# Smarcal1 SWI/SNF-related matrix-associated actin-dependent regulator of chromatin subfamily A-like protein 1, Rattus norvegicus

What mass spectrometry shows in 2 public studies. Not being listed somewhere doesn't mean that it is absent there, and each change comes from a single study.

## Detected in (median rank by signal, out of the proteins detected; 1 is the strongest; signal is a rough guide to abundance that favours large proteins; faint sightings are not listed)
  heart primordium | no. 3600 of 7200 (1 study)
  primitive heart tube | no. 4500 of 7100 (1 study)
  INS-1E cells | no. 5500 of 10000 (1 study)